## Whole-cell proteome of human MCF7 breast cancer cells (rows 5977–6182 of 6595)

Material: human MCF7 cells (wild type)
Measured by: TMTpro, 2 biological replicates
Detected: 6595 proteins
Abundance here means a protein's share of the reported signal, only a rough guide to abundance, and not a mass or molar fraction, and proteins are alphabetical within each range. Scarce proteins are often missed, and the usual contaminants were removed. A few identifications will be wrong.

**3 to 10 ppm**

| Symbol | Name |
| --- | --- |
| ABHD17B | Alpha/beta hydrolase domain-containing protein 17B |
| ABRAXAS1 | BRCA1-A complex subunit Abraxas 1 |
| ACYP2 | Acylphosphatase-2 |
| ADARB1 | Double-stranded RNA-specific editase 1 |
| ADCK5 | Uncharacterized aarF domain-containing protein kinase 5 |
| AGPAT1 | 1-acyl-sn-glycerol-3-phosphate acyltransferase alpha |
| AGTRAP | Type-1 angiotensin II receptor-associated protein |
| AMMECR1L | AMMECR1-like protein |
| ANKRD54 | Ankyrin repeat domain-containing protein 54 |
| ARHGAP8 | Rho GTPase-activating protein 8 |
| ARHGEF6 | Rho guanine nucleotide exchange factor 6 |
| ARNT | Aryl hydrocarbon receptor nuclear translocator |
| ATAD5 | ATPase family AAA domain-containing protein 5 |
| ATG13 | Autophagy-related protein 13 |
| B3GAT3 | Galactosylgalactosylxylosylprotein 3-beta-glucuronosyltransferase 3 |
| BDH2 | Dehydrogenase/reductase SDR family member 6 |
| BLMH | Bleomycin hydrolase |
| BRAF | Serine/threonine-protein kinase B-raf |
| BTBD9 | BTB/POZ domain-containing protein 9 |
| C11orf54 | Ester hydrolase C11orf54 |
| C1orf174 | UPF0688 protein C1orf174 |
| C1QL3 | Complement C1q-like protein 3 |
| C5orf24 | UPF0461 protein C5orf24 |
| C9orf72 | Guanine nucleotide exchange factor C9orf72 |
| CARMIL2 | Capping protein, Arp2/3 and myosin-I linker protein 2 |
| CARS2 | Probable cysteine--tRNA ligase, mitochondrial |
| CCDC32 | Coiled-coil domain-containing protein 32 |
| CCDC85A | Coiled-coil domain-containing protein 85A |
| CCNC | Cyclin-C |
| CCP110 | Centriolar coiled-coil protein of 110 kDa |
| CD276 | CD276 antigen |
| CD82 | CD82 antigen |
| CDC37L1 | Hsp90 co-chaperone Cdc37-like 1 |
| CDK18 | Cyclin-dependent kinase 18 |
| CDYL2 | Chromodomain Y-like protein 2 |
| CEP164 | Centrosomal protein of 164 kDa |
| CEP68 | Centrosomal protein of 68 kDa |
| CGNL1 | Cingulin-like protein 1 |
| CISD1 | CDGSH iron-sulfur domain-containing protein 1 |
| CISD3 | CDGSH iron-sulfur domain-containing protein 3, mitochondrial |
| CKAP2L | Cytoskeleton-associated protein 2-like |
| CKS1B | Cyclin-dependent kinases regulatory subunit 1 |
| CNOT4 | CCR4-NOT transcription complex subunit 4 |
| CNPY4 | Protein canopy homolog 4 |
| CSNK1G3 | Casein kinase I isoform gamma-3 |
| CUEDC1 | CUE domain-containing protein 1 |
| CXXC1 | CXXC-type zinc finger protein 1 |
| CYP2J2 | Cytochrome P450 2J2 |
| CYTH2 | Cytohesin-2 |
| DDX11 | ATP-dependent DNA helicase DDX11 |
| DDX60L | Probable ATP-dependent RNA helicase DDX60-like |
| DHRS3 | Short-chain dehydrogenase/reductase 3 |
| DNA2 | DNA replication ATP-dependent helicase/nuclease DNA2 |
| DNMT3B | DNA (cytosine-5)-methyltransferase 3B |
| DPY30 | Protein dpy-30 homolog |
| DYRK1A | Dual specificity tyrosine-phosphorylation-regulated kinase 1A |
| EI24 | Etoposide-induced protein 2.4 homolog |
| EIF4EBP2 | Eukaryotic translation initiation factor 4E-binding protein 2 |
| ELMO1 | Engulfment and cell motility protein 1 |
| EMC6 | ER membrane protein complex subunit 6 |
| ENGASE | Cytosolic endo-beta-N-acetylglucosaminidase |
| ENTR1 | Endosome-associated-trafficking regulator 1 |
| ERG28 | Ergosterol biosynthetic protein 28 homolog |
| ETNK1 | Ethanolamine kinase 1 |
| FAM81B | Protein FAM81B |
| FBXL15 | F-box/LRR-repeat protein 15 |
| FBXW9 | F-box/WD repeat-containing protein 9 |
| FCF1 | rRNA-processing protein FCF1 homolog |
| FCHSD2 | F-BAR and double SH3 domains protein 2 |
| FGGY | FGGY carbohydrate kinase domain-containing protein |
| GNAQ | Guanine nucleotide-binding protein G(q) subunit alpha |
| GPRIN1 | G protein-regulated inducer of neurite outgrowth 1 |
| GRK6 | G protein-coupled receptor kinase 6 |
| GRM1 | Metabotropic glutamate receptor 1 |
| GSTA1 | Glutathione S-transferase A1 |
| HECTD4 | Probable E3 ubiquitin-protein ligase HECTD4 |
| HMGXB4 | HMG domain-containing protein 4 |
| HOMER2 | Homer protein homolog 2 |
| HPDL | 4-hydroxyphenylpyruvate dioxygenase-like protein |
| ICE1 | Little elongation complex subunit 1 |
| ING3 | Inhibitor of growth protein 3 |
| INO80C | INO80 complex subunit C |
| JUN | Transcription factor Jun |
| KCT2 | Keratinocyte-associated transmembrane protein 2 |
| KDSR | 3-ketodihydrosphingosine reductase |
| KLHL12 | Kelch-like protein 12 |
| KYAT1 | Kynurenine--oxoglutarate transaminase 1 |
| L3MBTL2 | Lethal(3)malignant brain tumor-like protein 2 |
| LAGE3 | EKC/KEOPS complex subunit LAGE3 |
| LDAH | Lipid droplet-associated hydrolase |
| LDHD | Probable D-lactate dehydrogenase, mitochondrial |
| LGMN | Legumain |
| LIMK1 | LIM domain kinase 1 |
| LRP10 | Low-density lipoprotein receptor-related protein 10 |
| LYRM4 | LYR motif-containing protein 4 |
| MAP2K6 | Dual specificity mitogen-activated protein kinase kinase 6 |
| MAP3K6 | Mitogen-activated protein kinase kinase kinase 6 |
| MED21 | Mediator of RNA polymerase II transcription subunit 21 |
| MED29 | Mediator of RNA polymerase II transcription subunit 29 |
| MED7 | Mediator of RNA polymerase II transcription subunit 7 |
| METTL9 | Protein-L-histidine N-pros-methyltransferase |
| MFF | Mitochondrial fission factor |
| MLX | Max-like protein X |
| MMADHC | Cobalamin trafficking protein CblD |
| MMGT1 | ER membrane protein complex subunit 5 |
| MRPS24 | Small ribosomal subunit protein uS3m |
| MTERF1 | Transcription termination factor 1, mitochondrial |
| MTF2 | Metal-response element-binding transcription factor 2 |
| MTFP1 | Mitochondrial fission process protein 1 |
| MTO1 | 5-taurinomethyluridine-[tRNA] synthase subunit MTO1, mitochondrial |
| MTSS2 | Protein MTSS 2 |
| MYORG | Myogenesis-regulating glycosidase |
| NAA38 | N-alpha-acetyltransferase 38, NatC auxiliary subunit |
| NEPRO | Nucleolus and neural progenitor protein |
| NPRL2 | GATOR1 complex protein NPRL2 |
| NRBP2 | Nuclear receptor-binding protein 2 |
| NUDT10 | Diphosphoinositol polyphosphate phosphohydrolase 3-alpha |
| PAIP2B | Polyadenylate-binding protein-interacting protein 2B |
| PANK2 | Pantothenate kinase 2, mitochondrial |
| PBLD | Phenazine biosynthesis-like domain-containing protein |
| PCDH1 | Protocadherin-1 |
| PDZD8 | PDZ domain-containing protein 8 |
| PEX2 | Peroxisome biogenesis factor 2 |
| PHF12 | PHD finger protein 12 |
| PLEK2 | Pleckstrin-2 |
| POLR2M | DNA-directed RNA polymerase II subunit GRINL1A |
| PPP1R11 | E3 ubiquitin-protein ligase PPP1R11 |
| PRDM2 | PR domain zinc finger protein 2 |
| PSD3 | PH and SEC7 domain-containing protein 3 |
| PTPN14 | Tyrosine-protein phosphatase non-receptor type 14 |
| PTPRJ | Receptor-type tyrosine-protein phosphatase eta |
| RAD51 | DNA repair protein RAD51 homolog 1 |
| RBFOX2 | RNA binding protein fox-1 homolog 2 |
| RBM15B | Putative RNA-binding protein 15B |
| RGS3 | Regulator of G-protein signaling 3 |
| RP9 | Retinitis pigmentosa 9 protein |
| RPL26 | Large ribosomal subunit protein uL24 |
| RPL36A | Large ribosomal subunit protein eL42 |
| RPL37 | Large ribosomal subunit protein eL37 |
| RPS21 | Small ribosomal subunit protein eS21 |
| RTEL1 | Regulator of telomere elongation helicase 1 |
| RTN1 | Reticulon-1 |
| RTN2 | Reticulon-2 |
| RXYLT1 | Ribitol-5-phosphate xylosyltransferase 1 |
| RYBP | RING1 and YY1-binding protein |
| SAC3D1 | SAC3 domain-containing protein 1 |
| SAMD8 | Sphingomyelin synthase-related protein 1 |
| SEL1L3 | Protein sel-1 homolog 3 |
| SENP2 | Sentrin-specific protease 2 |
| SENP7 | Sentrin-specific protease 7 |
| SKP2 | S-phase kinase-associated protein 2 |
| SLC12A6 | Solute carrier family 12 member 6 |
| SLC27A1 | Long-chain fatty acid transport protein 1 |
| SLC35C1 | GDP-fucose transporter 1 |
| SLC6A9 | Sodium- and chloride-dependent glycine transporter 1 |
| SLC7A6OS | Probable RNA polymerase II nuclear localization protein SLC7A6OS |
| SMAP1 | Stromal membrane-associated protein 1 |
| SNX16 | Sorting nexin-16 |
| SNX30 | Sorting nexin-30 |
| SNX33 | Sorting nexin-33 |
| SOCS6 | Suppressor of cytokine signaling 6 |
| SP100 | Nuclear autoantigen Sp-100 |
| SRCIN1 | SRC kinase signaling inhibitor 1 |
| SRD5A3 | Polyprenal reductase |
| SUMO1 | Small ubiquitin-related modifier 1 |
| SUPT4H1 | Transcription elongation factor SPT4 |
| SUV39H1 | Histone-lysine N-methyltransferase SUV39H1 |
| SUV39H2 | Histone-lysine N-methyltransferase SUV39H2 |
| SYF2 | Pre-mRNA-splicing factor SYF2 |
| SYN1 | Synapsin-1 |
| TANGO2 | Transport and Golgi organization protein 2 homolog |
| TAPT1 | Transmembrane anterior posterior transformation protein 1 homolog |
| TASP1 | Threonine aspartase 1 |
| TIFA | TRAF-interacting protein with FHA domain-containing protein A |
| TMEM101 | Transmembrane protein 101 |
| TMEM106B | Transmembrane protein 106B |
| TMEM161A | Transmembrane protein 161A |
| TMEM41A | Transmembrane protein 41A |
| TMEM70 | Transmembrane protein 70, mitochondrial |
| TMEM87B | Transmembrane protein 87B |
| TMEM9 | Proton-transporting V-type ATPase complex assembly regulator TMEM9 |
| TSR3 | 18S rRNA aminocarboxypropyltransferase |
| TXNDC11 | Thioredoxin domain-containing protein 11 |
| TXNDC15 | Thioredoxin domain-containing protein 15 |
| TYK2 | Non-receptor tyrosine-protein kinase TYK2 |
| TYW1 | S-adenosyl-L-methionine-dependent tRNA 4-demethylwyosine synthase TYW1 |
| UBE2F | NEDD8-conjugating enzyme UBE2F |
| UCK1 | Uridine-cytidine kinase 1 |
| USP35 | Ubiquitin carboxyl-terminal hydrolase 35 |
| VWDE | von Willebrand factor D and EGF domain-containing protein |
| WDCP | WD repeat and coiled-coil-containing protein |
| WDR35 | WD repeat-containing protein 35 |
| WDR62 | WD repeat-containing protein 62 |
| WDR76 | WD repeat-containing protein 76 |
| WRAP73 | WD repeat-containing protein WRAP73 |
| XPR1 | Solute carrier family 53 member 1 |
| XRCC3 | DNA repair protein XRCC3 |
| ZBTB21 | Zinc finger and BTB domain-containing protein 21 |
| ZCRB1 | Zinc finger CCHC-type and RNA-binding motif-containing protein 1 |
| ZDHHC18 | Palmitoyltransferase ZDHHC18 |
| ZMAT2 | Zinc finger matrin-type protein 2 |
| ZNF146 | Zinc finger protein OZF |
| ZNF280D | Zinc finger protein 280D |
| ZNF316 | Zinc finger protein 316 |
| ZNF428 | Zinc finger protein 428 |
| ZNF574 | Zinc finger protein 574 |